== TG 18:2_38:4 ==

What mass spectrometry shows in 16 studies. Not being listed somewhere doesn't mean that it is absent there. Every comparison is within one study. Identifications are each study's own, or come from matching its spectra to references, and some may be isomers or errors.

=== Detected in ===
• blood plasma (Homo sapiens): 4 studies
• liver (Mus musculus): 2 studies
• blood serum (Homo sapiens): 1 study
• umbilical cord blood plasma (Homo sapiens): 1 study
• MCF-7 cells (Homo sapiens): 1 study
• feces (Homo sapiens): 1 study
• A549 cells (Homo sapiens): 1 study
• liver tumor (Mus musculus): 1 study
• blood plasma (Mus musculus): 1 study
• white adipose tissue (Myotis lucifugus): 1 study
• liver (Rattus norvegicus): 1 study

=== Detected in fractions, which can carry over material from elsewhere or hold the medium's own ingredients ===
• SH-SY5Y cells, endolysosomes (Homo sapiens): 1 study

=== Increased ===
• plasma of mice bearing A375 human melanoma xenografts | long-chain triglyceride ketogenic diet vs control diet | 1.9-fold (n=11)
• plasma of mice bearing A375 human melanoma xenografts | LCT-MCT ketogenic diet vs control diet | 1.9-fold (n=10)
• plasma of mice bearing WM3000 human melanoma xenografts | long-chain triglyceride ketogenic diet vs control diet | 2.6-fold (n=12)
• plasma of mice bearing WM3000 human melanoma xenografts | LCT-MCT ketogenic diet vs control diet | 3.5-fold (n=12)
• bone marrow-derived macrophages from male C57BL/6J mice | TLR2 ligand (48 h) vs no ligand, both preloaded with acetylated LDL | 1.8-fold (n=4)
• bone marrow-derived macrophages from male C57BL/6J mice | TLR3 ligand (48 h) vs no ligand, both preloaded with acetylated LDL | 5-fold (n=4)
• bone marrow-derived macrophages from male C57BL/6J mice | TLR4 ligand (48 h) vs no ligand, both preloaded with acetylated LDL | 7.1-fold (n=4)
• bone marrow-derived macrophages from male C57BL/6J mice | TLR7 ligand (48 h) vs no ligand, both preloaded with acetylated LDL | 6.9-fold (n=4)
• bone marrow-derived macrophages from male C57BL/6J mice | TLR9 ligand (48 h) vs no ligand, both preloaded with acetylated LDL | 1.7-fold (n=4)
• liver of adult male C57BL/6N mice | high fat diet vs control diet, both PBS injected | 5.1-fold (n=4)
• human MCF-7 breast cancer cells | giredestrant (1 nM, 7 days) vs DMSO | 3.5-fold (n=4)
• human MCF-7 breast cancer cells | palbociclib (200 nM, 7 days) vs DMSO | 2.4-fold (n=4)
• human MCF-7 breast cancer cells | giredestrant plus palbociclib (7 days) vs DMSO | 13-fold (n=4)
• human T-47D breast cancer cells | giredestrant plus palbociclib (7 days) vs DMSO | 1.6-fold (n=4)